## High-fat versus chow diet: liver phosphorylation sites in insulin-challenged mice

Mice were fed either a standard chow diet or a high-fat diet for eight weeks. The fat-fed mice also received vehicle injections during the final two weeks. Both groups were given an insulin challenge before liver collection, and phosphopeptides were enriched for analysis. Prolonged fat feeding causes hepatic lipid accumulation and insulin resistance.

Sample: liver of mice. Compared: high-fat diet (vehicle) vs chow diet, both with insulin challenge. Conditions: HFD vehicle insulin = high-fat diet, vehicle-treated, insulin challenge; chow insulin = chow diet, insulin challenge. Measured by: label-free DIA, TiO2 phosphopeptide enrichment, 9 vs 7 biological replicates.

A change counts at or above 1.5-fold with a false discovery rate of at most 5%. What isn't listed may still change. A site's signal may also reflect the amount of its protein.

Of 13724 phosphorylation sites compared, 1 was higher and 4 lower in “HFD vehicle insulin” than in “chow insulin”.

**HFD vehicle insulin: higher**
Gene name	Site	Accession	Protein	Factor	Replicates agreeing
Carhsp1	S42	Q9CR86	Calcium-regulated heat stable protein 1	1.7-fold	9/9

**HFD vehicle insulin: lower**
Gene	Residue	Protein id	Description	Factor	Replicates agreeing
Ethe1	S14	Q9DCM0	Persulfide dioxygenase ETHE1, mitochondrial	2.9-fold	9/9
Ppfibp2	S405	O35711	PTPRF interacting protein, binding protein 2 (liprin beta 2)	2.1-fold	9/9

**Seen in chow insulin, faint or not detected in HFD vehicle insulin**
Symbol	Residue	Protein id	Description	Replicates detected
Fkbp8	S286	O35465	Peptidyl-prolyl cis-trans isomerase FKBP8	6/7
Camsap1	S1069	A2AHC3	Calmodulin regulated spectrin-associated protein 1	6/7

Very few sites distinguish the two diets at this point. The largest fold decrease among sites measured in both groups is at S14 of the mitochondrial sulfide-detoxifying enzyme Ethe1, and Carhsp1 S42 rises modestly with fat feeding. Sites on Fkbp8 and Camsap1 were not detected in the fat-fed livers.